**Streptomyces coelicolor SCO5028 Protein PhoH2**

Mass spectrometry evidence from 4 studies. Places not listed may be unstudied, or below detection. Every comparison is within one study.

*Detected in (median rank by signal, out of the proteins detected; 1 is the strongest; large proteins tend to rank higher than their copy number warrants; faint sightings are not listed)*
- cultured cells | rank 1000 of 1900 (4 studies, 430 to 1100)

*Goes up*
- mycelium of Streptomyces coelicolor M145 from batch fermentations; 41 h vs 29 h after inoculation (after vs before phosphate depletion): 3.1-fold (n=3)
- Streptomyces coelicolor A3(2) scbA deletion strains grown on solid 79NG medium; atrA overexpression vs empty vector, both in scbA deletion strain, 27 h: 1.6-fold (n=3)

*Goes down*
- Streptomyces coelicolor colonies grown on SFM agar; strain 2H1A vs wild type: 1.9-fold (n=3)
- Streptomyces coelicolor colonies grown on SFM agar; strain 2H1I vs wild type: 9.8-fold (n=3)
- Streptomyces coelicolor colonies grown on SFM agar; strain 8H1B vs wild type: 1.9-fold (n=3)
- Streptomyces coelicolor colonies grown on SFM agar; strain 9H1A vs wild type: 7-fold (n=3)
- Streptomyces coelicolor colonies grown on SFM agar; strain 9H1B vs wild type: 2-fold (n=3)